PA0620, Probable bacteriophage protein, Pseudomonas aeruginosa

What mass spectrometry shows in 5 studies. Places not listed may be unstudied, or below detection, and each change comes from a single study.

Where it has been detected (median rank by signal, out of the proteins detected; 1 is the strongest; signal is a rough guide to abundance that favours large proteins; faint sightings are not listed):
* cultured cells (Pseudomonas aeruginosa with Pseudomonas phage WCHPA-P1) — rank 1100 of 3400 (1 study)
* cultured cells — rank 2600 of 3800 (1 study)

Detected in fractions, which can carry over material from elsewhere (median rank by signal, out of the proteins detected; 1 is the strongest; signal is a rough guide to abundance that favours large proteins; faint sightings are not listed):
* cultured cells, extracellular vesicles — rank 66 of 1500 (2 studies, 12 to 120)

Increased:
* oxaborole-resistant mutant 11 vs wild type, in Pseudomonas aeruginosa cultured in LB medium to early stationary phase: 1.6x (n=4)